== Protein changes in Tasmanian devil DFT2 SN cells after acquiring imatinib resistance ==

DFT2 tumour cells rely on PDGFRA signalling, and imatinib is a kinase inhibitor active against PDGFRs, KIT and ABL. Two sublines of the SN line were independently selected for resistance by six months of rising imatinib doses up to 1 µM, then grown without drug for at least two passages. These sublines are compared with the parental cells.

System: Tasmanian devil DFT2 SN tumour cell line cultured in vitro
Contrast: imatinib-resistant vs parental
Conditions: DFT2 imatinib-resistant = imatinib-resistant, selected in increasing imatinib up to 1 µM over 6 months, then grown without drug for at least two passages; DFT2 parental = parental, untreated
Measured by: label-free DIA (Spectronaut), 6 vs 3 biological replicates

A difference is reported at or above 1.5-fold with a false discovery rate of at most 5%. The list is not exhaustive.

Of 7362 proteins compared, 182 were higher and 137 lower in “DFT2 imatinib-resistant” than in “DFT2 parental”.

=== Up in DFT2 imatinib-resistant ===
Gene	Protein name	Factor	Replicates agreeing
MPZ	Myelin protein P0	11x	6/6
XIRP1	Xin actin binding repeat containing 1	8.5x	6/6
ADAMTS1	Peptidase M12B domain-containing protein	5.8x	6/6
G3WFQ7	VWFA domain-containing protein	5.5x	6/6
ANGPTL4	Angiopoietin like 4	5.1x	6/6
LOC100925873	Globin family profile domain-containing protein	4.8x	6/6
CNRIP1	CB1 cannabinoid receptor-interacting protein 1	4.4x	4/4
CDH6	Cadherin 6	4.2x	6/6
EGFLAM	EGF like, fibronectin type III and laminin G domains	4.1x	6/6
LOC100915598	G-protein coupled receptors family 3 profile domain-containing protein	3.8x	5/5
TIMP3	TIMP metallopeptidase inhibitor 3	3.8x	6/6
PMEPA1	Prostate transmembrane protein, androgen induced 1	3.8x	6/6
SYT11	C2 domain-containing protein	3.8x	6/6
ABHD2	Abhydrolase domain containing 2, acylglycerol lipase	3.7x	6/6
TMEM59	Transmembrane protein 59	3.7x	6/6
ITM2B	Integral membrane protein 2	3.6x	6/6
DDAH1	dimethylargininase	3.5x	6/6
LPL	Lipoprotein lipase	3.4x	6/6
MFGE8	Milk fat globule-EGF factor 8 protein	3.4x	6/6
TGFB2	Transforming growth factor beta	3.4x	6/6
IREB2	Iron responsive element binding protein 2	3.2x	6/6
ITM2C	Integral membrane protein 2	3.2x	6/6
SLC20A1	Phosphate transporter	3.1x	6/6
LOC100921760	Globin family profile domain-containing protein	3x	6/6
LOC100924766	Cytochrome P450 family 4 subfamily A member 11	3x	6/6
NDFIP1	Nedd4 family interacting protein 1	2.9x	6/6
APP	Amyloid-beta A4 protein	2.9x	6/6
APLP2	Amyloid beta precursor like protein 2	2.9x	6/6
RAP1GAP2	Rap-GAP domain-containing protein	2.9x	6/6
IGFBP5	Insulin-like growth factor-binding protein 5	2.9x	6/6
RAB38	Ras-related protein Rab	2.8x	6/6
SCUBE3	Signal peptide, CUB domain and EGF like domain containing 3	2.8x	6/6
MMP11	Peptidase metallopeptidase domain-containing protein	2.8x	6/6
TGFBR1	receptor protein serine/threonine kinase	2.6x	6/6
BMPR1A	receptor protein serine/threonine kinase	2.6x	6/6
SLC38A2	Solute carrier family 38 member 2	2.6x	6/6
CYFIP2	Cytoplasmic FMR1-interacting protein	2.6x	6/6
NBR1	NBR1 autophagy cargo receptor	2.6x	6/6
HBEGF	Heparin binding EGF like growth factor	2.6x	6/6
PANX1	Pannexin	2.6x	6/6
AMBP	Protein AMBP	2.6x	6/6
ITIH2	Inter-alpha-trypsin inhibitor heavy chain 2	2.5x	6/6
IFNGR1	Interferon gamma receptor 1	2.5x	6/6
GPNMB	Glycoprotein nmb	2.5x	6/6
SERPINE1	Serpin family E member 1	2.5x	6/6
RNF130	RING-type domain-containing protein	2.4x	6/6
MBOAT2	Membrane bound O-acyltransferase domain containing 2	2.4x	6/6
NCOA4	Nuclear coactivator domain-containing protein	2.3x	6/6
ITGA8	Integrin subunit alpha 8	2.3x	6/6
TPBG	Trophoblast glycoprotein	2.3x	6/6
AFDN	Afadin, adherens junction formation factor	2.3x	6/6
P4HA1	procollagen-proline 4-dioxygenase	2.3x	6/6
KCTD12	Potassium channel tetramerization domain containing 12	2.2x	6/6
SLC2A1	Solute carrier family 2, facilitated glucose transporter member 1	2.2x	6/6
SLC39A14	Solute carrier family 39 member 14	2.2x	6/6
UBL3	Ubiquitin-like protein	2.1x	6/6
NKD1	Protein naked cuticle homolog	2.1x	6/6
PDGFRA	Platelet-derived growth factor receptor alpha	2.1x	6/6
THNSL1	Threonine synthase like 1	2.1x	6/6
TDRD10	RRM domain-containing protein	2.1x	6/6
ZDHHC20	Palmitoyltransferase	2.1x	6/6
C10orf88	Chromosome 10 open reading frame 88	2.1x	6/6
ME3	Malic enzyme	2.1x	6/6
IL6ST	Interleukin 6 cytokine family signal transducer	2x	6/6
NDNF	Protein NDNF	2x	6/6
GPC6	Glypican 6	2x	6/6
LRP10	LDL receptor related protein 10	2x	6/6
ADGRG1	Adhesion G-protein coupled receptor G1	2x	6/6
VCAN	Versican	2x	6/6
MEGF10	Multiple EGF like domains 10	2x	6/6
SLC29A1	Solute carrier family 29 member 1 (Augustine blood group)	1.9x	6/6
TAX1BP1	Tax1 binding protein 1	1.9x	6/6
HTRA1	HtrA serine peptidase 1	1.9x	6/6
TMEM45A	Transmembrane protein 45A	1.9x	6/6
SLC30A1	Solute carrier family 30 member 1	1.9x	6/6
ATP8B2	Phospholipid-transporting ATPase	1.9x	6/6
SQSTM1	Sequestosome 1	1.9x	6/6
SLC4A7	Anion exchange protein	1.9x	6/6
FYN	Tyrosine-protein kinase	1.9x	6/6
BSG	Basigin (Ok blood group)	1.9x	6/6
SEC14L1	SEC14 like lipid binding 1	1.9x	6/6
RETREG1	Reticulophagy regulator 1	1.9x	6/6
FNDC3A	Fibronectin type III domain containing 3A	1.9x	6/6
SERINC1	Serine incorporator 1	1.9x	6/6
CPD	Carboxypeptidase D	1.9x	6/6
GJA1	Gap junction protein	1.9x	6/6
NOTCH3	Notch receptor 3	1.8x	6/6
DPYSL3	Amidohydrolase-related domain-containing protein	1.8x	6/6
MDFIC	MyoD family inhibitor domain containing	1.8x	6/6
TRIM2	RING-type E3 ubiquitin transferase	1.8x	6/6
MET	receptor protein-tyrosine kinase	1.8x	6/6
LAMB2	Laminin subunit beta 2	1.8x	6/6
SOAT1	O-acyltransferase	1.8x	6/6
OGDHL	oxoglutarate dehydrogenase (succinyl-transferring)	1.8x	6/6
SLC9A9	Sodium/hydrogen exchanger	1.8x	6/6
TMEM38B	Transmembrane protein 38B	1.8x	6/6
FLVCR1	FLVCR heme transporter 1	1.8x	6/6
TGFBR2	TGF-beta receptor type-2	1.8x	6/6
GPM6B	Glycoprotein M6B	1.8x	6/6
ETNK1	Ethanolamine kinase 1	1.8x	6/6
A0A7N4NV98	receptor protein-tyrosine kinase	1.8x	6/6
ABAT	4-aminobutyrate aminotransferase, mitochondrial	1.8x	6/6
CLPTM1L	CLPTM1 like	1.7x	6/6
CD109	CD109 molecule	1.7x	6/6
GAL3ST1	Galactose-3-O-sulfotransferase 1	1.7x	6/6
NCK2	Cytoplasmic protein	1.7x	6/6
STARD4	START domain-containing protein	1.7x	6/6
MORC2	CW-type domain-containing protein	1.7x	6/6
FRAS1	VWFC domain-containing protein	1.7x	6/6
PSAP	Prosaposin	1.7x	6/6
EDA	Ectodysplasin A	1.7x	6/6
CTHRC1	Collagen triple helix repeat containing 1	1.7x	6/6
HIF1AN	Hypoxia inducible factor 1 subunit alpha inhibitor	1.7x	6/6
TIMP2	TIMP metallopeptidase inhibitor 2	1.7x	6/6
MFSD6	Major facilitator superfamily domain containing 6	1.7x	6/6
METAP2	Methionine aminopeptidase 2	1.7x	6/6
CD99L2	CD99 molecule like 2	1.7x	6/6
A0A7N4NTY8	Receptor protein-tyrosine kinase	1.7x	6/6
SERPINC1	Antithrombin-III	1.7x	6/6
PLA2G6	phospholipase A2	1.7x	6/6
MTG1	Mitochondrial GTPase 1	1.7x	6/6
MAP1B	Microtubule associated protein 1B	1.7x	6/6
BRI3BP	BRI3 binding protein	1.7x	6/6
SLITRK2	SLIT and NTRK like family member 2	1.6x	6/6
GALK1	Galactokinase 1	1.6x	6/6
ADAM19	ADAM metallopeptidase domain 19	1.6x	6/6
RCSD1	RCSD domain containing 1	1.6x	6/6
ALDH1A3	Aldehyde dehydrogenase	1.6x	6/6
LOC100915670	Transferrin-like domain-containing protein	1.6x	6/6
SLC5A3	Solute carrier family 5 member 3	1.6x	6/6
CALCOCO1	Calcium binding and coiled-coil domain 1	1.6x	6/6
GLS	glutaminase	1.6x	6/6
SYNJ2	phosphoinositide 5-phosphatase	1.6x	6/6
TTYH3	Protein tweety homolog	1.6x	6/6
TANC2	Tetratricopeptide repeat, ankyrin repeat and coiled-coil containing 2	1.6x	6/6
BACE1	Beta-secretase 1	1.6x	6/6
SEMA4C	Semaphorin 4C	1.6x	6/6
DDX21	RNA helicase	1.6x	6/6
METAP1D	Methionine aminopeptidase	1.6x	6/6
SLC16A1	Solute carrier family 16 member 1	1.6x	6/6
DNAL1	Acyl-CoA thioester hydrolase/bile acid-CoA amino acid N-acetyltransferase domain-containing protein	1.6x	6/6
MFAP3	Microfibril associated protein 3	1.6x	6/6
PLEKHH3	Pleckstrin homology, MyTH4 and FERM domain containing H3	1.6x	6/6
LOC116419051	Heat shock protein family A (Hsp70) member 2	1.6x	6/6
SDF2L1	MIR domain-containing protein	1.6x	6/6
TSR3	18S rRNA aminocarboxypropyltransferase	1.6x	6/6
MTHFD1L	formate--tetrahydrofolate ligase	1.6x	6/6
LOC100932429	Inter-alpha-trypsin inhibitor heavy chain 4	1.6x	6/6
FN1	Fibronectin	1.6x	6/6
CHORDC1	Cysteine and histidine-rich domain-containing protein 1	1.6x	6/6
GRK3	G protein-coupled receptor kinase	1.6x	6/6
LDLR	Low density lipoprotein receptor	1.6x	6/6
HSPH1	Heat shock protein family H (Hsp110) member 1	1.6x	6/6
KIF2C	Kinesin-like protein	1.6x	6/6
A0A7N4NND9	Uncharacterized protein	1.6x	6/6
CTPS2	CTP synthase	1.6x	6/6
LOC100921442	LRR binding FLII interacting protein 1	1.6x	6/6
MME	Membrane metalloendopeptidase	1.6x	6/6
COL5A2	Collagen type V alpha 2 chain	1.6x	6/6
SLC1A5	Amino acid transporter	1.5x	6/6
PMVK	Phosphomevalonate kinase	1.5x	6/6
CDK2	Cyclin dependent kinase 2	1.5x	6/6
PDK3	Protein-serine/threonine kinase	1.5x	6/6
PAM	Peptidylglycine alpha-amidating monooxygenase	1.5x	6/6
CEP131	Centrosomal protein 131	1.5x	6/6
GFPT2	glutamine--fructose-6-phosphate transaminase (isomerizing)	1.5x	6/6
LIMA1	LIM domain and actin binding 1	1.5x	6/6
ITFG1	Integrin alpha FG-GAP repeat containing 1	1.5x	6/6
GPR108	G protein-coupled receptor 108	1.5x	6/6
CASP7	Caspase 7	1.5x	6/6
NKIRAS2	NFKB inhibitor interacting Ras like 2	1.5x	6/6
C9orf64	Queuosine 5'-phosphate N-glycosylase/hydrolase	1.5x	6/6
TIAL1	TIA1 cytotoxic granule associated RNA binding protein like 1	1.5x	6/6
SDC2	Syndecan	1.5x	6/6
PRKAR1B	Protein kinase cAMP-dependent type I regulatory subunit beta	1.5x	6/6
SRC	Tyrosine-protein kinase	1.5x	6/6

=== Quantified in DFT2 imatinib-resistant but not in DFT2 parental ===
Symbol	Name	Replicates detected
HSPB8	Heat shock protein family B (small) member 8	5/6
SLC4A8	Anion exchange protein	6/6
FBLN1	Fibulin-1	6/6
NEDD4	HECT-type E3 ubiquitin transferase	5/6
MBP	Myelin basic protein	6/6
CDH13	Cadherin 13	5/6

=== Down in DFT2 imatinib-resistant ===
Gene	Description	Factor	Replicates agreeing
ECM1	Extracellular matrix protein 1	9.4x	5/5
NDRG2	Protein NDRG2	8.3x	6/6
S100B	Protein S100-B	8x	6/6
LOC100927108	NADP-dependent oxidoreductase domain-containing protein	6.2x	6/6
IQGAP2	IQ motif containing GTPase activating protein 2	5.9x	6/6
FTL	Ferritin	5.7x	6/6
GCHFR	GTP cyclohydrolase 1 feedback regulatory protein	4.8x	5/5
LOC100925261	Transferrin-like domain-containing protein	4.7x	6/6
HMGN3	High mobility group nucleosomal binding domain 3	4.3x	6/6
PTMS	Parathymosin	4.2x	6/6
MXRA8	Matrix remodeling-associated protein 8	4.2x	6/6
PLXDC2	Plexin domain containing 2	4.1x	5/5
RUNX1	Runt-related transcription factor	3.7x	5/5
SUSD2	Sushi domain containing 2	3.7x	6/6
SPECC1	Calponin-homology (CH) domain-containing protein	3.6x	6/6
FTH1	Ferritin	3.4x	6/6
CARNS1	Uncharacterized protein	3.4x	6/6
A0A7N4P5T2	Ig-like domain-containing protein	3.3x	6/6
AHNAK2	PDZ domain-containing protein	3.2x	6/6
CDKN2C	Cyclin dependent kinase inhibitor 2C	3.2x	5/5
GGH	folate gamma-glutamyl hydrolase	3x	6/6
A0A7N4NPP8	Lymphocyte specific protein 1	2.9x	6/6
LOC111719515	Serpin domain-containing protein	2.8x	6/6
FCGR2B	Ig-like domain-containing protein	2.7x	6/6
CROT	Choline/carnitine acyltransferase domain-containing protein	2.6x	6/6
A0A7N4NIU6	Pleckstrin homology domain containing A4	2.6x	6/6
TMEM128	Transmembrane protein 128	2.5x	5/5
LXN	Latexin	2.5x	6/6
BCHE	Carboxylic ester hydrolase	2.5x	6/6
HSPB1	Heat shock protein beta-1	2.4x	6/6
OLFML2B	Olfactomedin like 2B	2.4x	5/5
L1CAM	L1 cell adhesion molecule	2.4x	6/6
LOC100913560	Polyadenylate-binding protein	2.4x	5/5
A0A7N4UZ40	GB1/RHD3-type G domain-containing protein	2.3x	6/6
ALDH3B1	Aldehyde dehydrogenase	2.3x	6/6
UCHL1	Ubiquitin carboxyl-terminal hydrolase	2.3x	6/6
CDT1	Chromatin licensing and DNA replication factor 1	2.2x	6/6
NINJ1	Ninjurin 1	2.2x	6/6
DNMT3A	DNA (cytosine-5-)-methyltransferase	2.2x	6/6
LGALSL	Galectin	2.2x	6/6
LOC116423786	GB1/RHD3-type G domain-containing protein	2.1x	6/6
DIAPH1	Diaphanous related formin 1	2.1x	6/6
GLB1L	Glycoside hydrolase 35 catalytic domain-containing protein	2x	6/6
AKAP12	A kinase-anchoring proteins AKAP-5 and AKAP-12 calmodulin (CaM)-binding domain-containing protein	2x	6/6
TEAD1	TEA domain transcription factor 1	2x	6/6
NAALADL2	N-acetylated alpha-linked acidic dipeptidase like 2	2x	6/6
PAQR4	Progestin and adipoQ receptor family member 4	2x	6/6
CHCHD6	Coiled-coil-helix-coiled-coil-helix domain containing 6	1.9x	6/6
SHPK	Sedoheptulokinase	1.9x	6/6
NUDT9	Nudix hydrolase 9	1.9x	6/6
MOGS	Mannosyl-oligosaccharide glucosidase	1.9x	6/6
TKT	Transketolase signature 1 domain-containing protein	1.9x	6/6
NQO1	NAD(P)H quinone dehydrogenase 1	1.9x	6/6
PARP3	Poly [ADP-ribose] polymerase	1.9x	6/6
SORCS1	Sortilin related VPS10 domain containing receptor 1	1.9x	6/6
PCBP4	Poly(rC) binding protein 4	1.9x	6/6
SESN3	Sestrin 3	1.9x	6/6
GSTK1	Glutathione S-transferase kappa	1.9x	6/6
SATB2	DNA-binding protein SATB	1.9x	6/6
STAT6	Signal transducer and activator of transcription	1.9x	6/6
TBL1XR1	TBL1X/Y related 1	1.9x	6/6
SEPTIN10	Septin	1.9x	6/6
ATL1	GB1/RHD3-type G domain-containing protein	1.8x	6/6
ASAH1	ceramidase	1.8x	6/6
G3VL00	SH2 domain-containing protein	1.8x	6/6
NAGLU	N-acetyl-alpha-glucosaminidase	1.8x	6/6
GUSB	Beta-glucuronidase	1.8x	6/6
EML3	EMAP like 3	1.8x	6/6
ARHGAP18	Rho GTPase activating protein 18	1.8x	6/6
SH3BGRL	SH3 domain binding glutamate rich protein like	1.8x	6/6
RFT1	Protein RFT1 homolog	1.8x	5/5
TLN2	Talin 2	1.8x	6/6
SMAD3	Mothers against decapentaplegic homolog	1.8x	6/6
FOXD3	Forkhead box protein D3	1.8x	6/6
LOC100935108	Acyl-CoA dehydrogenase family member 11	1.8x	6/6
KSR1	non-specific serine/threonine protein kinase	1.8x	6/6
MYOF	Myoferlin	1.8x	6/6
CISD2	CDGSH iron-sulfur domain-containing protein 2	1.8x	6/6
HDHD3	Haloacid dehalogenase-like hydrolase domain-containing protein 3	1.7x	6/6
SMARCA4	SWI/SNF related, matrix associated, actin dependent regulator of chromatin, subfamily a, member 4	1.7x	6/6
CAT	Catalase	1.7x	6/6
GALC	Galactocerebrosidase	1.7x	6/6
DHRSX	Dehydrogenase/reductase X-linked	1.7x	5/5
MYD88	Myeloid differentiation primary response protein MyD88	1.7x	6/6
SMARCA2	SWI/SNF related, matrix associated, actin dependent regulator of chromatin, subfamily a, member 2	1.7x	6/6
PLCB1	1-phosphatidylinositol 4,5-bisphosphate phosphodiesterase	1.7x	6/6
DDB2	DNA damage-binding protein 2	1.7x	6/6
CELF2	CUGBP Elav-like family member 2	1.7x	6/6
SCARB2	Scavenger receptor class B member 2	1.7x	6/6
C1orf198	Chromosome 1 open reading frame 198	1.7x	6/6
PBRM1	Polybromo 1	1.7x	6/6
ACAA1	Ubiquitin-like domain-containing protein	1.7x	6/6
MAP3K11	mitogen-activated protein kinase kinase kinase	1.7x	6/6
OSBPL5	Oxysterol-binding protein	1.7x	6/6
PTPA	Serine/threonine-protein phosphatase 2A activator	1.7x	6/6
H2AZ1	Histone H2A	1.7x	6/6
GALNT7	Polypeptide N-acetylgalactosaminyltransferase	1.7x	6/6
KIF21A	Kinesin motor domain-containing protein	1.7x	6/6
GATD1	Glutamine amidotransferase like class 1 domain containing 1	1.7x	6/6
CD276	Ig-like domain-containing protein	1.7x	6/6
RBP1	Retinol binding protein 1	1.6x	6/6
AP2A2	AP-2 complex subunit alpha	1.6x	6/6
PDZRN3	PDZ domain containing ring finger 3	1.6x	6/6
FABP3	Cytosolic fatty-acid binding proteins domain-containing protein	1.6x	6/6
MICU1	Mitochondrial calcium uptake 1	1.6x	6/6
ARSB	Arylsulfatase B	1.6x	6/6
ARHGEF6	Rac/Cdc42 guanine nucleotide exchange factor 6	1.6x	6/6
LOC100923157	Ribosomal protein S6 kinase	1.6x	6/6
CADM1	Cell adhesion molecule 1	1.6x	6/6
PNKD	PNKD metallo-beta-lactamase domain containing	1.6x	6/6
POU3F2	POU domain protein	1.6x	6/6
EFS	Embryonal Fyn-associated substrate	1.6x	6/6
CHMP2A	Charged multivesicular body protein 2A	1.6x	6/6
ATP1B1	Sodium/potassium-transporting ATPase subunit beta	1.6x	6/6
LAMTOR3	Ragulator complex protein LAMTOR3	1.6x	6/6
CDKN1B	Cyclin dependent kinase inhibitor 1B	1.6x	6/6
AP2S1	AP-2 complex subunit sigma	1.6x	6/6
ADAP1	ArfGAP with dual PH domains 1	1.6x	6/6
SIPA1L2	Signal induced proliferation associated 1 like 2	1.6x	6/6
TKTL1	Transketolase signature 1 domain-containing protein	1.6x	6/6
AKR1B1	Aldo-keto reductase family 1 member B	1.6x	6/6
SRI	Sorcin	1.6x	6/6
SNCG	Gamma-synuclein	1.5x	6/6
FADS2	Fatty acid desaturase 2	1.5x	6/6
TES	Testin	1.5x	6/6
SNX33	Sorting nexin	1.5x	6/6
TALDO1	Transaldolase	1.5x	6/6
B3GAT3	Galactosylgalactosylxylosylprotein 3-beta-glucuronosyltransferase	1.5x	6/6
RXRA	Retinoic acid receptor RXR	1.5x	6/6
TUBA8	Tubulin alpha chain	1.5x	6/6
HPF1	Histone PARylation factor 1	1.5x	6/6
HNRNPUL2	Heterogeneous nuclear ribonucleoprotein U like 2	1.5x	6/6
TCP11L1	T-complex 11 like 1	1.5x	6/6
RAP1A	small monomeric GTPase	1.5x	6/6
ADD1	Adducin 1	1.5x	6/6
HTRA2	HtrA serine peptidase 2	1.5x	6/6
POLD3	DNA polymerase delta subunit 3	1.5x	6/6

The myelin proteins P0 (MPZ) and myelin basic protein rise in the resistant cells, along with secreted and matrix-remodelling factors such as TGF-beta 2, PAI-1 (SERPINE1), TIMP3 and ADAMTS1. Both ferritin chains and the glial protein S100B fall. All samples derive from the single SN line, so the replicates are repeat cultures (three from each resistant subline, pooled), not independent tumours. The resistant sublines also carry copy-number changes, so some of these differences may stem from genomic alterations rather than from signalling alone.